**PG 18:2_18:3**

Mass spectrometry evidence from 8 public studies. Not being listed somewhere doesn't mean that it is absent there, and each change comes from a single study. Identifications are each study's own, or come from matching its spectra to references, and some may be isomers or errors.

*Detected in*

- liver (Mus musculus) | 3 studies
- fruit (Fragaria x ananassa) | 1 study
- feces (Homo sapiens) | 1 study
- leaf (Lactuca sativa) | 1 study
- brown adipose tissue (Mus musculus) | 1 study
- liver tumor (Mus musculus) | 1 study
- leaf (Ocimum basilicum) | 1 study
- fruit (Solanum lycopersicum) | 1 study

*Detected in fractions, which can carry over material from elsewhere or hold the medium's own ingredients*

- heart, mitochondria (Mus musculus) | 1 study
- skeletal muscle, mitochondria (Mus musculus) | 1 study

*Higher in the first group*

- LPS (5 h) vs vehicle [liver of pregnant mice at gestational day 17]: 1.9-fold (n=7)